## Srrm4 (Serine/arginine repetitive matrix protein 4), Mus musculus

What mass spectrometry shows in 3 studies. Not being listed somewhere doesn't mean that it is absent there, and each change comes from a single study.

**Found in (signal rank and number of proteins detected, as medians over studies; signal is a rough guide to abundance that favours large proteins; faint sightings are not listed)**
* embryonic cerebral cortex  no. 3700 of 5300 (1 study)

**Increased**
* 4 weeks vs 1 week of age, in brain of C57BL/6J mice: 2.5-fold (n=9)
* 4 weeks vs 1 week of age, in kidney of C57BL/6J mice: 2.2-fold (n=10)

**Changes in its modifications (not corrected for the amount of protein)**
* S208 phosphorylation (Q8BKA3): pilocarpine-induced status epilepticus vs mock treatment, both 24 h after, diazepam given to both, in hippocampus of adult male C57BL/6N mice: 1.8-fold higher (n=4)
* S309 phosphorylation (Q8BKA3): pilocarpine-induced status epilepticus vs mock treatment, both 24 h after, diazepam given to both, in hippocampus of adult male C57BL/6N mice: 1.6-fold higher (n=4)
* T101 phosphorylation (Q8BKA3): pilocarpine-induced status epilepticus vs mock treatment, both 24 h after, diazepam given to both, in hippocampus of adult male C57BL/6N mice: 1.3-fold higher (n=4)